## LPE 22:6

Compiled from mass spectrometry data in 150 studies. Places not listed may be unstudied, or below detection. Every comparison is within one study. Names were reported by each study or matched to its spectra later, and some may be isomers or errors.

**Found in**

- blood plasma (Homo sapiens) [27 studies]
- liver (Mus musculus) [16 studies]
- blood plasma (Mus musculus) [10 studies]
- blood serum (Homo sapiens) [8 studies]
- blood serum (Mus musculus) [6 studies]
- kidney (Mus musculus) [4 studies]
- cerebral cortex (Mus musculus) [4 studies]
- heart (Mus musculus) [3 studies]
- brain (Mus musculus) [3 studies]
- skeletal muscle (Mus musculus) [3 studies]
- retina (Mus musculus) [3 studies]
- sciatic nerve (Mus musculus) [3 studies]
- lung (Mus musculus) [3 studies]
- blood plasma (Rattus norvegicus) [3 studies]
- blood serum (Canis lupus familiaris) [2 studies]
- breast cancer cell lines (Homo sapiens) [2 studies]
- kidney cancer cell lines (Homo sapiens) [2 studies]
- liver cancer cell lines (Homo sapiens) [2 studies]
- prostate cancer cell lines (Homo sapiens) [2 studies]
- stomach cancer cell lines (Homo sapiens) [2 studies]
- thyroid cancer cells (Homo sapiens) [2 studies]
- urinary tract cancer cells (Homo sapiens) [2 studies]
- Huh-7 Lok cells (Homo sapiens) [2 studies]
- liver (Homo sapiens) [2 studies]
- A549 cells (Homo sapiens) [2 studies]
- left ventricle (Homo sapiens) [2 studies]
- ear skin (Mus musculus) [2 studies]
- feces (Mus musculus) [2 studies]
- white adipose tissue (Mus musculus) [2 studies]
- basal ganglia (Mus musculus) [2 studies]
- cerebellum (Mus musculus) [2 studies]
- hippocampus (Mus musculus) [2 studies]
- hypothalamus (Mus musculus) [2 studies]
- medulla (Mus musculus) [2 studies]
- midbrain (Mus musculus) [2 studies]
- olfactory bulb (Mus musculus) [2 studies]
- pons (Mus musculus) [2 studies]
- thalamus (Mus musculus) [2 studies]
- lung airways (Mus musculus) [2 studies]
- cecal contents (Mus musculus) [2 studies]
- spinal cord (Mus musculus) [2 studies]
- CD8+ T cells (Mus musculus) [2 studies]
- cerebrum (Mus musculus) [2 studies]
- colon (Rattus norvegicus) [2 studies]
- cultured cells (Trypanosoma brucei brucei) [2 studies]
- eggs (Aedes albopictus) [1 study]
- duodenum (Canis lupus familiaris) [1 study]
- ileum (Canis lupus familiaris) [1 study]
- skeletal muscle (Danio rerio) [1 study]
- autonomic ganglia cancer cell lines (Homo sapiens) [1 study]
- biliary tract cancer cell lines (Homo sapiens) [1 study]
- bone cancer cell lines (Homo sapiens) [1 study]
- central nervous system cancer cell lines (Homo sapiens) [1 study]
- endometrium cancer cell lines (Homo sapiens) [1 study]
- haematopoietic and lymphoid cancer cell lines (Homo sapiens) [1 study]
- large intestine cancer cell lines (Homo sapiens) [1 study]
- lung cancer cell lines (Homo sapiens) [1 study]
- esophagus cancer cell lines (Homo sapiens) [1 study]
- ovary cancer cell lines (Homo sapiens) [1 study]
- pancreas cancer cell lines (Homo sapiens) [1 study]
- pleura cancer cell lines (Homo sapiens) [1 study]
- salivary gland cancer cell lines (Homo sapiens) [1 study]
- skin cancer cell lines (Homo sapiens) [1 study]
- soft tissue cancer cell lines (Homo sapiens) [1 study]
- upper aerodigestive tract cancer cell lines (Homo sapiens) [1 study]
- HEK293 cells (Homo sapiens) [1 study]
- MDA-MB-468 cells (Homo sapiens) [1 study]
- Huh7 cells (Homo sapiens) [1 study]
- GSC 8-11 cells (Homo sapiens) [1 study]
- pancreatic cyst fluid (Homo sapiens) [1 study]
- skeletal muscle (Homo sapiens) [1 study]
- muscle (Homo sapiens) [1 study]
- breast milk (Homo sapiens) [1 study]
- AML cell lines (Homo sapiens) [1 study]
- B-cell ALL cell lines (Homo sapiens) [1 study]
- B-cell lymphoma cell lines (Homo sapiens) [1 study]
- CML cell lines (Homo sapiens) [1 study]
- Ewing sarcoma cell lines (Homo sapiens) [1 study]
- T-cell ALL cell lines (Homo sapiens) [1 study]
- T-cell lymphoma cell lines (Homo sapiens) [1 study]
- bile duct cancer cell lines (Homo sapiens) [1 study]
- chondrosarcoma cell lines (Homo sapiens) [1 study]
- colorectal cancer cell lines (Homo sapiens) [1 study]
- endometrial cancer cell lines (Homo sapiens) [1 study]
- esophageal cancer cell lines (Homo sapiens) [1 study]
- giant cell tumor cells (Homo sapiens) [1 study]
- glioma cells (Homo sapiens) [1 study]
- other leukemia cell lines (Homo sapiens) [1 study]
- NSCLC cell lines (Homo sapiens) [1 study]
- small cell lung cancer cells (Homo sapiens) [1 study]
- Burkitt lymphoma cell lines (Homo sapiens) [1 study]
- diffuse large B-cell lymphoma cell lines (Homo sapiens) [1 study]
- Hodgkin lymphoma cell lines (Homo sapiens) [1 study]
- medulloblastoma cell lines (Homo sapiens) [1 study]
- melanoma cell lines (Homo sapiens) [1 study]
- mesothelioma cell lines (Homo sapiens) [1 study]
- multiple myeloma cells (Homo sapiens) [1 study]
- neuroblastoma cell lines (Homo sapiens) [1 study]
- osteosarcoma cell lines (Homo sapiens) [1 study]
- ovarian cancer cell lines (Homo sapiens) [1 study]
- pancreatic cancer cell lines (Homo sapiens) [1 study]
- soft tissue sarcoma cells (Homo sapiens) [1 study]
- upper aerodigestive cancer cells (Homo sapiens) [1 study]
- K562 cells (Homo sapiens) [1 study]
- iPSC-derived cardiomyocytes (Homo sapiens) [1 study]
- esophagus (Homo sapiens) [1 study]
- prostate (Homo sapiens) [1 study]
- umbilical cord blood plasma (Homo sapiens) [1 study]
- cord blood plasma (Homo sapiens) [1 study]
- brain organoids (Homo sapiens) [1 study]
- adipose stem cells (Homo sapiens) [1 study]
- HEK293T cells (Homo sapiens) [1 study]
- thyroid (Homo sapiens) [1 study]
- A549 cells (Homo sapiens with Rickettsia parkeri) [1 study]
- hippocampus (Homo sapiens) [1 study]
- MDA-MB-231 cells (Homo sapiens) [1 study]
- aortic valve (Homo sapiens) [1 study]
- MCF-7 cells (Homo sapiens) [1 study]
- MIA PaCa-2 cells (Homo sapiens) [1 study]
- frontal cortex (Homo sapiens) [1 study]
- blood (Homo sapiens) [1 study]
- temporal cortex (Brodmann area 38) (Homo sapiens) [1 study]
- Hep3B cells (Homo sapiens) [1 study]
- RCC4 cells (Homo sapiens) [1 study]
- dorsolateral prefrontal cortex (Homo sapiens) [1 study]
- HT-1080 cells (Homo sapiens) [1 study]
- glioblastoma stem cells (Homo sapiens) [1 study]
- C2C12 cells (Mus musculus) [1 study]
- adrenal gland (Mus musculus) [1 study]
- brown adipose tissue (Mus musculus) [1 study]
- eye (Mus musculus) [1 study]
- small intestine (Mus musculus) [1 study]
- testis (Mus musculus) [1 study]
- induced pluripotent stem cells (Mus musculus) [1 study]
- embryonic stem cells (Mus musculus) [1 study]
- dorsal root ganglion (Mus musculus) [1 study]
- epididymal adipose tissue (Mus musculus) [1 study]
- cecum (Mus musculus) [1 study]
- cecum (Mus musculus with Bacteroides thetaiotaomicron) [1 study]
- blood (Mus musculus) [1 study]
- cecal contents (Mus musculus with Eggerthella lenta) [1 study]
- large intestine contents (Mus musculus) [1 study]
- large intestine contents (Mus musculus with Eggerthella lenta) [1 study]
- small intestine contents (Mus musculus) [1 study]
- small intestine contents (Mus musculus with Eggerthella lenta) [1 study]
- blood serum (Mus musculus with Toxoplasma gondii) [1 study]
- lung (Mus musculus with Mycobacterium tuberculosis) [1 study]
- adipose tissue (Mus musculus) [1 study]
- inguinal adipose tissue (Mus musculus) [1 study]
- perigonadal adipose tissue (Mus musculus) [1 study]
- KPC cells (Mus musculus) [1 study]
- tumor allograft (Mus musculus) [1 study]
- heart ventricle (Mus musculus) [1 study]
- mPDAC1 cells (Mus musculus) [1 study]
- pancreatic cancer cells (Mus musculus) [1 study]
- CD4+ T cells (Mus musculus) [1 study]
- portal vein plasma (Mus musculus) [1 study]
- spleen (Myotis lucifugus) [1 study]
- spleen (Myotis lucifugus with Pseudogymnoascus destructans) [1 study]
- white adipose tissue (Myotis lucifugus) [1 study]
- brain (Rattus norvegicus) [1 study]
- supraspinatus muscle (Rattus norvegicus) [1 study]
- distal colon (Rattus norvegicus) [1 study]
- intestinal neoplasm (Rattus norvegicus) [1 study]
- blood serum (Rattus norvegicus) [1 study]
- hippocampus (Rattus norvegicus) [1 study]
- cortex (Rattus norvegicus) [1 study]
- hypothalamus (Rattus norvegicus) [1 study]
- gastrocnemius muscle (Rattus norvegicus) [1 study]
- skeletal muscle (vastus lateralis) (Rattus norvegicus) [1 study]
- heart (Rattus norvegicus) [1 study]
- kidney (Rattus norvegicus) [1 study]
- adrenal gland (Rattus norvegicus) [1 study]
- spleen (Rattus norvegicus) [1 study]
- ovary (Rattus norvegicus) [1 study]
- lung (Rattus norvegicus) [1 study]
- small intestine (Rattus norvegicus) [1 study]
- liver (Rattus norvegicus) [1 study]
- brown adipose tissue (Rattus norvegicus) [1 study]
- white adipose tissue (Rattus norvegicus) [1 study]
- vena cava (Rattus norvegicus) [1 study]
- optic chiasm (Xenopus laevis) [1 study]
- optic tectum (Xenopus laevis) [1 study]

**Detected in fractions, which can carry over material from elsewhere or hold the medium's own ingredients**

- corpus luteum, lipid droplets (Bos taurus) [1 study]
- breast milk, fat fraction (Homo sapiens) [1 study]
- breast milk, skim fraction (Homo sapiens) [1 study]
- skeletal muscle, mitochondria (Homo sapiens) [1 study]
- frontal cortex, extracellular vesicles (Homo sapiens) [1 study]
- heart, mitochondria (Mus musculus) [1 study]
- skeletal muscle, mitochondria (Mus musculus) [1 study]
- blood plasma, lipoprotein fractions (Mus musculus) [1 study]
- gastrocnemius muscle, mitochondria (Rattus norvegicus) [1 study]
- kidney cortex, mitochondria (Rattus norvegicus) [1 study]

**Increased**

- pansteatitis vs healthy, in males, in adipose tissue of wild-caught male Mozambique tilapia from Loskop Dam: 3.5-fold (n=9)
- fibrotic vs mildly diseased section, in tricuspid aortic valve tissue from female patients with fibro-calcific aortic valve disease: 2-fold (n=6)
- 72 h after total body irradiation vs before irradiation, in blood plasma of patients receiving hematopoietic stem cell transplantation: 1.7-fold (n=36)
- G6pd knockout vs G6pd control, in activated splenic naive CD8+ T cells from male C57BL/6J mice, cultured with anti-CD3, anti-CD28 and IL-2 for 24 h: 2.6-fold (n=3)
- MMV688279 (0.5 µM, 5 h) vs DMSO, in cultured bloodstream-form Trypanosoma brucei brucei strain 427 cells: 2-fold (n=4)
- MMV688776 (0.5 µM, 5 h) vs DMSO, in cultured bloodstream-form Trypanosoma brucei brucei strain 427 cells: 3.4-fold (n=3)
- MMV688796 (0.5 µM, 5 h) vs DMSO, in cultured bloodstream-form Trypanosoma brucei brucei strain 427 cells: 5.3-fold (n=3)
- MMV688797 (0.5 µM, 5 h) vs DMSO, in cultured bloodstream-form Trypanosoma brucei brucei strain 427 cells: 2.6-fold (n=4)
- MMV688958 (0.5 µM, 5 h) vs DMSO, in cultured bloodstream-form Trypanosoma brucei brucei strain 427 cells: 4-fold (n=4)
- fish oil vs no fish oil, without tumor, in distal colon of rats: 2.4-fold (n=3)
- outer layer of 3D spheroid vs 2D monolayer, in human HCT 116 colon carcinoma cells: 1.6-fold (n=4)
- alkylglycerol diet vs standard chow, in non-transgenic mice, in ventricles of 26-week-old female mice: 1.5-fold (n=11)
- 1000 nM methotrexate (24 h) vs vehicle, in human K562 cells: 1.5-fold (n=10)
- 4 weeks after Mycobacterium tuberculosis infection vs uninfected, in lung of adult female BALB/c mice: 1.5-fold (n=6)

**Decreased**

- high-fat diet with placebo vs chow diet, in plasma of C57BL/6J mice from Jackson Laboratory: 1.8-fold (n=3)
- high-fat diet with placebo vs chow diet, in plasma of 129S1/SvImJ mice from Jackson Laboratory: 1.8-fold (n=4)
- delivery vs first trimester, in maternal blood plasma from pregnant women: 1.6-fold (n=56)
- delivery vs first trimester, in plasma of pregnant women: 1.5-fold (n=44)
- trans vs cis unsaturated high-fat diet, in blood plasma of Ldlr-/- mice fed a high-fat diet enriched in trans unsaturated fatty acids vs blood plasma of Ldlr-/- mice fed a high-fat diet enriched in cis unsaturated fatty acids: 3.8-fold (n=10)
- deoxycholic acid in drinking water vs plain water, both on chow diet, in serum of adult male C57BL/6 mice: 1.7-fold (n=11)
- TgLC vs TgL mice after tamoxifen, both fasted, in serum of adult mice: 1.7-fold (n=4)
- infarct region 3 days after ischemia/reperfusion vs sham control, in left ventricle heart tissue of mice: 1.8-fold (n=6)
- border region 3 days after ischemia/reperfusion vs sham control, in left ventricle heart tissue of mice: 1.8-fold (n=6)
- dilated cardiomyopathy vs non-transgenic, both on standard chow, in ventricles of 26-week-old male mice: 1.7-fold (n=7)
- db/db diabetic vs db/m control, in kidney of mice: 2.2-fold (n=5)
- TgLC (tamoxifen-induced LIF) vs TgL control, both fasted, in liver of TgL and TgLC transgenic mice injected with tamoxifen: 2.4-fold (n=8)
- TgLC (tamoxifen-induced LIF) vs TgL control, both fed, in liver of TgL and TgLC transgenic mice injected with tamoxifen: 2-fold (n=8)
- trans-fatty-acid vs cis-fatty-acid high-fat diet, in liver of Ldlr-/- mice: 2-fold (n=10)
- ozone (2 ppm, 3 h) vs room air in WT mice, in lungs of 10-week-old female WT C57BL/6J mice: 2.9-fold (n=8)
- db/db diabetic vs db/m control, in retina of mice: 1.6-fold (n=10)
- 10 days after rotator cuff tear vs before tear, in left supraspinatus muscle of rats: 2.3-fold (n=5)
- 30 days after rotator cuff tear vs before tear, in left supraspinatus muscle of rats: 3.7-fold (n=5)
- 60 days after rotator cuff tear vs before tear, in left supraspinatus muscle of rats: 2.3-fold (n=5)

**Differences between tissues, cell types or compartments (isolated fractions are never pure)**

- cord blood vs first trimester maternal plasma, in Homo sapiens: 4.1-fold higher (n=44)
- portal vein vs cardiac plasma, 129S6 mice, in Mus musculus: 1.6-fold lower (n=6)